## ATP2A3, Sarcoplasmic/endoplasmic reticulum calcium ATPase 3 in Gallus gallus

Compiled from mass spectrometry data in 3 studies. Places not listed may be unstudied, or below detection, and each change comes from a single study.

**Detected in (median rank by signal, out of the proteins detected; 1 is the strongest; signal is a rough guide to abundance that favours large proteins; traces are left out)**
bursa of Fabricius (Gallus gallus with Reticuloendotheliosis virus) [#130 of 5600 (1 study)]
DT40 cells [#800 of 6100 (1 study)]

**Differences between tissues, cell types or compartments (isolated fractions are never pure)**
Gallus gallus embryo cells | migrasomes (collagen) vs cell body | 1.3× higher (n=3)